## Emerin (I79_021028) in Cricetulus griseus

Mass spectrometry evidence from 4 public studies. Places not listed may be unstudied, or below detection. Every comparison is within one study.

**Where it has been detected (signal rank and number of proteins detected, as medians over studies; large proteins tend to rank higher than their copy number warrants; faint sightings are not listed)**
CHO-K1GS cells; no. 670 of 4700 (1 study)
CHO-K1 cells; no. 1300 of 4400 (3 studies, 1200 to 1800)

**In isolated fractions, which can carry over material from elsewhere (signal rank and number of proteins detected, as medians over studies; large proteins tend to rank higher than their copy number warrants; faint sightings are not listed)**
CHO cells, subcellular fractions pooled; no. 1200 of 4600 (1 study)